# COPA (Coatomer subunit alpha), Canis lupus [F1PU93]

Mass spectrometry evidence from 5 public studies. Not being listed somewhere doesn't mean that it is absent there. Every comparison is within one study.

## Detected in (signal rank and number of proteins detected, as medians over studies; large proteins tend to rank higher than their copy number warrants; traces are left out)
  mammary tumor; #280 of 2000 (1 study)
  endothelial colony-forming cells; #690 of 7200 (1 study)
  MDCK cells (Canis lupus familiaris with Influenza A virus); #360 of 1300 (1 study)
  SI-6 cells (Canis lupus familiaris with Influenza A virus); #370 of 1300 (1 study)

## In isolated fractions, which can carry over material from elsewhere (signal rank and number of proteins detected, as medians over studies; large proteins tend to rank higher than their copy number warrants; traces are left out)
  dog uterine stromal cells, extracellular vesicles; #290 of 2200 (1 study)
  jejunum, mucus; #400 of 3500 (1 study)
  duodenum, mucus; #430 of 3300 (1 study)
  ileum, mucus; #470 of 3100 (1 study)
  proximal colon, mucus; #480 of 3200 (1 study)
  distal colon, mucus; #540 of 3600 (1 study)